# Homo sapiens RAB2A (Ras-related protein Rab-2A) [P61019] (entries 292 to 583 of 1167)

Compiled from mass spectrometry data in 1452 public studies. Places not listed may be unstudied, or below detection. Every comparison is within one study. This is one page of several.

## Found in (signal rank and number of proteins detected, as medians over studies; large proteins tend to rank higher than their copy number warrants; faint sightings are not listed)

* colorectal tumor — rank 690 of 5100 (4 studies, 500 to 960)
* fibroblasts — rank 730 of 5700 (6 studies, 190 to 3700)
* osteoblasts — rank 820 of 7100 (1 study)
* metastatic pancreatic ductal adenocarcinoma tumor — rank 810 of 7000 (1 study)
* HUVEC — rank 640 of 4300 (5 studies, 460 to 1000)
* platelets — rank 540 of 3100 (7 studies, 480 to 960)
* A2780 cells — rank 850 of 7600 (2 studies, 590 to 1100)
* EGI-1 cells — rank 740 of 5800 (1 study)
* MCF-7 cells — rank 660 of 4600 (30 studies, middle half 460 to 810)
* H4 neuroglioma cells — rank 580 of 3500 (1 study)
* SW1710 cells — rank 500 of 2500 (1 study)
* cerebellar cortex — rank 380 of 1500 (1 study)
* femoral artery — rank 600 of 3600 (1 study)
* pancreatic tumor stroma — rank 430 of 1900 (1 study)
* A549 cells (Homo sapiens with Simian adenovirus Y25 with Severe acute respiratory syndrome coronavirus 2) — rank 790 of 6400 (1 study)
* Panc 10.05 cells — rank 730 of 5500 (1 study)
* C-28/I2 cells — rank 610 of 3800 (1 study)
* SCaBER cells — rank 730 of 5400 (1 study)
* cerebellum — rank 590 of 3500 (4 studies, 220 to 860)
* colorectal adenoma — rank 720 of 5200 (2 studies, 560 to 880)
* kidney organoids — rank 620 of 3800 (2 studies, 540 to 700)
* Tig120 fibroblasts — rank 590 of 3500 (1 study)
* iPSC-derived retinal pigment epithelium — rank 880 of 7600 (1 study)
* ocular surface — rank 400 of 1600 (1 study)
* MRC-5 cells — rank 700 of 4700 (2 studies, 410 to 980)
* ME-1 cells — rank 770 of 5800 (1 study)
* thyroid gland — rank 540 of 2800 (2 studies, 470 to 610)
* lymphoma cell lines — rank 970 of 9100 (1 study)
* SH-SY5Y cells — rank 860 of 7100 (15 studies, middle half 710 to 1300)
* urothelial tumoroids — rank 630 of 3800 (1 study)
* telencephalic organoids — rank 790 of 5900 (1 study)
* Ishikawa cells — rank 750 of 5400 (2 studies, 720 to 780)
* testis — rank 640 of 3900 (2 studies, 610 to 670)
* Mono-Mac-6 cells — rank 800 of 6000 (1 study)
* SK-HEP-1 cells — rank 620 of 3600 (1 study)
* A375 cells — rank 780 of 5800 (13 studies, middle half 670 to 1100)
* prostate cancer cells — rank 870 of 7100 (3 studies, 450 to 910)
* THP-1 cells (Homo sapiens with Mycobacterium marinum) — rank 570 of 3100 (1 study)
* MCF10A cells — rank 700 of 4500 (10 studies, middle half 580 to 870)
* A549 cells (Homo sapiens with Influenza B virus) — rank 760 of 5300 (1 study)
* PL-21 cells — rank 790 of 5700 (1 study)
* Ewing sarcoma xenograft tumors (Homo sapiens with Mus musculus) — rank 780 of 5600 (1 study)
* adipose-derived stem cells — rank 580 of 3100 (1 study)
* blood serum — rank 380 of 1300 (1 study)
* A549-hACE2 cells — rank 850 of 6700 (1 study)
* NCI-H1975 cells — rank 770 of 5500 (2 studies, 720 to 830)
* RCC4 cells — rank 830 of 6300 (1 study)
* MDA-MB-468 cells — rank 780 of 5600 (5 studies, 580 to 1900)
* limbal epithelial stem cells — rank 670 of 4100 (1 study)
* terminal ileum — rank 410 of 1500 (1 study)
* LM3 cells — rank 760 of 5300 (1 study)
* HEL92.1.7 cells — rank 800 of 5800 (1 study)
* patient-derived glioblastoma cells — rank 670 of 4100 (1 study)
* A549-hACE2 cells (Homo sapiens with Severe acute respiratory syndrome coronavirus 2) — rank 860 of 6700 (1 study)
* T-REx-293 cells — rank 890 of 7100 (2 studies, 820 to 950)
* prefrontal cortex — rank 430 of 1600 (3 studies, 300 to 740)
* BE(2)-C cells — rank 780 of 5400 (2 studies, 660 to 900)
* SK-MEL-147 cells — rank 940 of 8000 (1 study)
* MM6 cells — rank 820 of 5900 (1 study)
* neural progenitor cells — rank 860 of 6500 (4 studies, 670 to 1100)
* ChiPS4 cells — rank 660 of 3900 (1 study)
* EOL-1 cells — rank 810 of 5900 (1 study)
* visceral adipose tissue — rank 510 of 2300 (3 studies, 360 to 520)
* BJ-5ta cells — rank 860 of 6400 (1 study)
* N/TERT keratinocytes — rank 730 of 4700 (1 study)
* PNT1A cells — rank 780 of 5300 (1 study)
* SCC-25 cells — rank 610 of 3300 (1 study)
* colon — rank 710 of 4300 (8 studies, middle half 580 to 1100)
* BT40 cells — rank 740 of 4600 (1 study)
* 786-O cells — rank 360 of 1100 (2 studies, 210 to 510)
* GAMG cells — rank 910 of 7000 (2 studies, 810 to 1000)
* H4 cells — rank 780 of 5100 (1 study)
* bronchial epithelial cells (Homo sapiens with Severe acute respiratory syndrome-related coronavirus) — rank 810 of 5400 (1 study)
* placental villi — rank 620 of 3200 (1 study)
* placenta barrier model — rank 930 of 7000 (1 study)
* bone marrow stromal cells — rank 590 of 2800 (2 studies, 450 to 730)
* HEK293A cells — rank 740 of 4400 (1 study)
* NCI-H929 cells — rank 1000 of 8500 (1 study)
* NCI-H1650 cells — rank 640 of 3300 (1 study)
* OCI-Ly1 cells — rank 990 of 7900 (1 study)
* H226 cells — rank 630 of 3100 (1 study)
* macrophages — rank 670 of 3600 (2 studies, 340 to 1000)
* LS180 cells — rank 1200 of 11000 (1 study)
* bronchial epithelial cells (Homo sapiens with Severe acute respiratory syndrome coronavirus 2) — rank 820 of 5400 (1 study)
* Calu-3 cells — rank 970 of 7400 (2 studies, 880 to 1100)
* BLM cells — rank 990 of 7700 (1 study)
* kidney cortex — rank 880 of 6200 (1 study)
* hCMEC/D3 cells — rank 830 of 5500 (2 studies, 710 to 960)
* keratinocytes — rank 730 of 4200 (5 studies, 600 to 1200)
* breast milk — rank 240 of 460 (1 study)
* pancreatic cancer cell lines — rank 670 of 3500 (1 study)
* dermal lymphatic endothelial cells — rank 770 of 4600 (1 study)
* OE33 cells — rank 760 of 4600 (2 studies, 680 to 850)
* liver — rank 780 of 4700 (20 studies, middle half 630 to 910)
* middle temporal gyrus — rank 650 of 3200 (1 study)
* stem cell-derived cerebral organoids — rank 850 of 5600 (1 study)
* maternal-fetal contact region — rank 400 of 1200 (1 study)
* iPSC-derived myoblasts — rank 860 of 5700 (1 study)
* retina — rank 730 of 4100 (2 studies, 700 to 760)
* sonicate fluid — rank 600 of 2700 (1 study)
* Calu-3 cells (Homo sapiens with Severe acute respiratory syndrome coronavirus 2) — rank 980 of 7400 (4 studies, 890 to 1300)
* JSQ-3 cells — rank 650 of 3300 (1 study)
* BT-474 cells — rank 880 of 5800 (4 studies, 320 to 1200)
* NCI-H838 cells — rank 640 of 3100 (1 study)
* CD8+ CAR-T cells — rank 920 of 6400 (1 study)
* left ventricle — rank 790 of 4700 (4 studies, 590 to 1200)
* intracellular in epithelial cells (Pseudomonas aeruginosa with Homo sapiens) — rank 750 of 4200 (1 study)
* left atrial appendage — rank 540 of 2200 (1 study)
* tonsil — rank 690 of 3600 (2 studies, 650 to 730)
* U2OS cells — rank 810 of 5000 (19 studies, middle half 700 to 1300)
* HepG2 cells — rank 910 of 6200 (19 studies, middle half 720 to 1700)
* bone marrow mesenchymal progenitor cells — rank 680 of 3500 (1 study)
* adrenal medulla — rank 570 of 2400 (1 study)
* dermal microvascular endothelial cells — rank 950 of 6700 (2 studies, 650 to 1200)
* Huh1 cells — rank 890 of 5900 (2 studies, 820 to 960)
* iPS cells — rank 670 of 3400 (5 studies, 540 to 1100)
* HUVEC-CS cells — rank 900 of 5900 (1 study)
* SK-MEL-28 cells — rank 980 of 7000 (2 studies, 550 to 1400)
* myoblasts — rank 600 of 2700 (2 studies, 600 to 610)
* epidermis — rank 530 of 2100 (4 studies, 360 to 1100)
* CD34+ bone marrow cells — rank 750 of 4100 (1 study)
* skull — rank 680 of 3300 (1 study)
* exocrine pancreas parenchyma — rank 590 of 2500 (1 study)
* gingival crevicular fluid (Homo sapiens with microbial community) — rank 590 of 2500 (1 study)
* blood platelets — rank 600 of 2600 (2 studies, 460 to 740)
* MRC-5 cells (Homo sapiens with Simian adenovirus Y25 with Severe acute respiratory syndrome coronavirus 2) — rank 910 of 5900 (1 study)
* KG-1a cells — rank 920 of 6000 (1 study)
* colon organoids — rank 820 of 4800 (2 studies, 720 to 930)
* MM.1S cells — rank 900 of 5600 (6 studies, 520 to 2300)
* myotubes — rank 600 of 2500 (3 studies, 330 to 960)
* NT2-D1 cells — rank 830 of 4800 (1 study)
* skin — rank 590 of 2400 (12 studies, middle half 540 to 730)
* LNCaP cells — rank 860 of 5100 (6 studies, 640 to 1100)
* THP-1 cells — rank 800 of 4400 (16 studies, middle half 570 to 1300)
* 3D bone model — rank 700 of 3300 (1 study)
* iPSC-derived midbrain progenitor cells — rank 980 of 6700 (1 study)
* bronchial epithelial cells — rank 730 of 3700 (3 studies, 560 to 880)
* sensorimotor cortex — rank 690 of 3200 (1 study)
* aortic valve — rank 760 of 3800 (1 study)
* KMS-34 cells — rank 840 of 4700 (1 study)
* HFF cells infected with parasites (Toxoplasma gondii with Homo sapiens) — rank 780 of 4000 (1 study)
* SKOV3-IP1 cells — rank 980 of 6300 (1 study)
* ovary — rank 740 of 3600 (2 studies, 600 to 880)
* JJN-3 cells — rank 1100 of 8400 (1 study)
* iPSC-derived skeletal muscle cells — rank 420 of 1200 (1 study)
* melanoma — rank 960 of 6100 (2 studies, 900 to 1000)
* pancreatic cancer cells — rank 980 of 6300 (3 studies, 180 to 1500)
* intrahepatic cholangiocarcinoma cell lines — rank 640 of 2700 (1 study)
* SW480 cells — rank 1000 of 6500 (9 studies, middle half 860 to 1100)
* brown adipocytes — rank 680 of 3100 (1 study)
* NUGC cells — rank 590 of 2200 (1 study)
* MCF7-TR cells — rank 700 of 3100 (1 study)
* hepatocytes — rank 770 of 3800 (6 studies, 520 to 900)
* MO3.13 cells — rank 590 of 2200 (2 studies, 400 to 790)
* Caki-2 cells — rank 720 of 3300 (1 study)
* peripheral blood leukocytes — rank 800 of 4100 (1 study)
* RS4;11 cells — rank 960 of 5800 (1 study)
* embryo — rank 440 of 1200 (1 study)
* A549 cells (Homo sapiens with Human adenovirus C serotype 5) — rank 950 of 5600 (1 study)
* ascending colon — rank 600 of 2300 (1 study)
* WI-38 cells — rank 640 of 2500 (1 study)
* placental villi (Homo sapiens with Zika virus) — rank 720 of 3200 (1 study)
* cortical plate — rank 640 of 2600 (1 study)
* interventricular septum — rank 940 of 5400 (1 study)
* type 1 skeletal muscle fibers — rank 550 of 1900 (1 study)
* tumor-associated macrophages — rank 870 of 4700 (2 studies, 530 to 1200)
* Flp-In T-REx 293 cells — rank 1200 of 8300 (1 study)
* medulloblastoma — rank 1100 of 7700 (2 studies, 630 to 1600)
* endometrial stromal cells — rank 460 of 1300 (1 study)
* AsPC-1 cells — rank 940 of 5300 (2 studies, 820 to 1100)
* KM12 cells — rank 960 of 5500 (2 studies, 870 to 1000)
* myocardium — rank 690 of 2800 (1 study)
* primary hepatocytes — rank 950 of 5400 (2 studies, 890 to 1000)
* cardiac microtissue — rank 740 of 3300 (1 study)
* bone marrow mesenchymal stem cells — rank 820 of 4000 (3 studies, 330 to 1200)
* pancreatic duct-like organoids — rank 930 of 5200 (2 studies, 730 to 1100)
* stem cell-derived islets — rank 890 of 4700 (1 study)
* MUTZ-3 cells — rank 840 of 4200 (1 study)
* induced pluripotent stem cells — rank 1100 of 6700 (19 studies, middle half 880 to 1300)
* peripheral blood mononuclear cells — rank 1000 of 5900 (5 studies, 730 to 1800)
* type 2 skeletal muscle fibers — rank 570 of 1900 (1 study)
* dental pulp stem cells — rank 860 of 4400 (1 study)
* esophagus — rank 690 of 2800 (6 studies, 190 to 1400)
* seminal vesicle — rank 560 of 1800 (1 study)
* HFF-1 cells (Homo sapiens with Monkeypox virus) — rank 730 of 3000 (1 study)
* epidermal keratinocytes — rank 720 of 2900 (3 studies, 210 to 1100)
* glomeruli — rank 830 of 4000 (2 studies, 630 to 1000)
* ML-2 cells — rank 1000 of 5800 (1 study)
* muscle-tendon tissue — rank 720 of 3000 (1 study)
* HCT116 cells — rank 990 of 5600 (30 studies, middle half 850 to 1300)
* Ramos cells — rank 980 of 5500 (4 studies, 880 to 1500)
* iPSC-derived cardioids — rank 890 of 4600 (1 study)
* SCC61 cells — rank 760 of 3300 (1 study)
* RT-112 cells — rank 670 of 2600 (2 studies, 240 to 1100)
* HFFF2 cells — rank 1100 of 6700 (1 study)
* A549-ACE2 cells (Homo sapiens with Severe acute respiratory syndrome-related coronavirus) — rank 1000 of 5700 (1 study)
* MOLT-4 cells — rank 990 of 5600 (2 studies, 900 to 1100)
* AC16 cells (Homo sapiens with Severe acute respiratory syndrome coronavirus 2) — rank 880 of 4400 (1 study)
* colon mucosa — rank 870 of 4200 (3 studies, 360 to 950)
* intestinal epithelial cell monolayers — rank 990 of 5500 (1 study)
* left ventricle myocardium — rank 700 of 2700 (2 studies, 600 to 800)
* RPE1 cells — rank 830 of 3800 (4 studies, 620 to 1000)
* skeletal muscle organoids — rank 410 of 920 (1 study)
* LS174T cells — rank 790 of 3500 (1 study)
* OCI-AML2 cells — rank 970 of 5200 (2 studies, 960 to 990)
* anus — rank 680 of 2600 (1 study)
* urinary bladder — rank 740 of 3100 (2 studies, 720 to 770)
* HEK293T cells — rank 970 of 5200 (45 studies, middle half 730 to 1300)
* left atrium — rank 980 of 5300 (1 study)
* carotid atherosclerotic plaque — rank 540 of 1600 (1 study)
* hepatocyte spheroids — rank 790 of 3400 (2 studies, 700 to 880)
* KBM-7 cells — rank 1200 of 7500 (1 study)
* OCI-AML5 cells — rank 1000 of 5900 (1 study)
* DLD-1 cells — rank 840 of 3800 (9 studies, middle half 680 to 880)
* dermis — rank 680 of 2500 (2 studies, 250 to 1100)
* stem cell-derived cardiomyocyte aggregates — rank 860 of 4000 (1 study)
* umbilical vein endothelial cells — rank 880 of 4100 (6 studies, 330 to 1200)
* SUM159PT cells — rank 1000 of 5500 (5 studies, 480 to 2200)
* ACHN cells — rank 800 of 3400 (1 study)
* HFFF2 cells (Homo sapiens with Human betaherpesvirus 5) — rank 1100 of 6800 (1 study)
* RPTEC/TERT1 cells — rank 870 of 4000 (1 study)
* infrarenal aorta — rank 670 of 2300 (1 study)
* gingiva — rank 520 of 1400 (1 study)
* HAP1 cells — rank 1200 of 7100 (10 studies, middle half 850 to 1500)
* meningioma — rank 550 of 1600 (2 studies, 490 to 620)
* acute myeloid leukemia cells — rank 910 of 4300 (1 study)
* RD cells (Homo sapiens with Enterovirus A71) — rank 710 of 2600 (1 study)
* TEX cells — rank 1100 of 6800 (1 study)
* heart left ventricle — rank 770 of 3100 (5 studies, 550 to 1800)
* SK-MEL-239 cells — rank 950 of 4700 (1 study)
* SW48 cells — rank 810 of 3400 (1 study)
* HL-60 cells — rank 1100 of 5700 (3 studies, 860 to 1100)
* MDA-MB-231 cells — rank 960 of 4700 (33 studies, middle half 740 to 1200)
* Huh7 xenograft tumor (Homo sapiens with Mus musculus) — rank 930 of 4400 (1 study)
* endometrial organoids — rank 460 of 1100 (1 study)
* upper respiratory tract swabs (Homo sapiens with Severe acute respiratory syndrome coronavirus 2) — rank 490 of 1200 (1 study)
* HEK293 Flp-In cells — rank 1300 of 8400 (1 study)
* LM2 cells — rank 1200 of 7400 (1 study)
* lung — rank 800 of 3200 (8 studies, middle half 720 to 960)
* KM12L4a cells — rank 1100 of 5600 (1 study)
* kidney — rank 800 of 3200 (7 studies, 460 to 2500)
* right ventricle myocardium — rank 730 of 2600 (1 study)
* UT-7 cells — rank 1100 of 5900 (1 study)
* U1 cells (Homo sapiens with Human immunodeficiency virus 1) — rank 1100 of 6400 (1 study)
* sputum — rank 730 of 2600 (1 study)
* HepaRG cells — rank 670 of 2200 (2 studies, 560 to 780)
* MelJuSo cells — rank 1000 of 5000 (2 studies, 670 to 1400)
* endothelial cells — rank 740 of 2700 (2 studies, 680 to 800)
* HPAC cells — rank 1100 of 6100 (1 study)
* nasal mucosa — rank 710 of 2400 (2 studies, 560 to 860)
* RPMI-8226 cells — rank 1100 of 6200 (2 studies, 970 to 1300)
* Jurkat cells — rank 1100 of 6200 (17 studies, middle half 780 to 1600)
* SK-N-SH cells (Homo sapiens with West Nile virus) — rank 830 of 3200 (1 study)
* temporal artery — rank 950 of 4200 (1 study)
* kidney tubules — rank 1000 of 5000 (1 study)
* intestine — rank 720 of 2400 (2 studies, 660 to 770)
* small airway — rank 760 of 2600 (1 study)
* AML cells — rank 1100 of 5400 (2 studies, 350 to 1800)
* Caco-2 cells (Homo sapiens with Severe acute respiratory syndrome coronavirus 2) — rank 1100 of 5200 (3 studies, 980 to 1100)
* foreskin fibroblasts — rank 810 of 3000 (3 studies, 630 to 840)
* T-ALL cells — rank 1000 of 4800 (2 studies, 390 to 1700)
* HEK293 cells — rank 1100 of 5700 (42 studies, middle half 860 to 1400)
* iPSC-derived cardiomyocyte differentiation culture — rank 990 of 4400 (1 study)
* K562 cells — rank 1200 of 5900 (23 studies, middle half 920 to 1700)
* saliva — rank 450 of 900 (4 studies, 310 to 510)
* astrocytes — rank 950 of 4000 (3 studies, 580 to 970)
* intervertebral disc (Homo sapiens with Mycobacterium tuberculosis) — rank 560 of 1400 (1 study)
* HFE cells — rank 620 of 1700 (1 study)
* umbilical artery — rank 340 of 500 (1 study)
* circulating osteoprogenitor cells — rank 810 of 2900 (1 study)
* trigeminal ganglion — rank 720 of 2300 (1 study)
* chronic lymphocytic leukemia cells — rank 940 of 3800 (3 studies, 660 to 1400)
* A549-ACE2 cells (Homo sapiens with Severe acute respiratory syndrome coronavirus 2) — rank 1100 of 5700 (3 studies, 1000 to 1400)
* A549-ACE2 cells — rank 1100 of 5700 (3 studies, 1000 to 1500)
* NCI-H1568 cells — rank 1300 of 7200 (1 study)
* SK-N-SH cells — rank 880 of 3300 (1 study)
* OCI-AML3 cells — rank 1000 of 4300 (3 studies, 780 to 1100)
* tumor interstitial fluid — rank 730 of 2200 (1 study)
* tear fluid — rank 800 of 2700 (6 studies, 350 to 1400)
* SK-N-SH cells (Homo sapiens with Japanese encephalitis virus) — rank 870 of 3200 (1 study)
* mesenchymal stem cells — rank 1200 of 6300 (3 studies, 510 to 1500)
* A1847 cells — rank 1000 of 4400 (1 study)
* RKO cells — rank 1100 of 5200 (9 studies, middle half 900 to 1200)
* Caco-2 cells — rank 1100 of 4900 (6 studies, 730 to 4600)
* tumor — rank 1200 of 6200 (1 study)
* OKF6/TERT1 cells — rank 1000 of 4100 (1 study)
* astrocytes (Homo sapiens with Human immunodeficiency virus 1 with Severe acute respiratory syndrome coronavirus 2) — rank 1200 of 5600 (1 study)
* gingival crevicular fluid — rank 460 of 880 (1 study)
* SKM-1 cells — rank 1200 of 6000 (1 study)
* SW480 and SW620 cells — rank 940 of 3700 (1 study)
* glomerulus — rank 670 of 1800 (5 studies, 390 to 2300)
* monocytes — rank 850 of 3000 (3 studies, 530 to 1000)